EXOC1 – Exocyst complex component 1 in Chlorocebus sabaeus [A0A0D9QYC3]

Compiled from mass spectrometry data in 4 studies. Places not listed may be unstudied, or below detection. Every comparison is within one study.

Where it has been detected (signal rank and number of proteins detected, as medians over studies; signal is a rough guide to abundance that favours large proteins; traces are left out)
* Vero E6 cells (Chlorocebus sabaeus with Severe acute respiratory syndrome coronavirus 2) [no. 2500 of 4400 (3 studies, 2200 to 2700)]
* Vero E6 cells [no. 2700 of 5100 (2 studies, 2300 to 3100)]
* COS-7 cells [no. 4700 of 7900 (1 study)]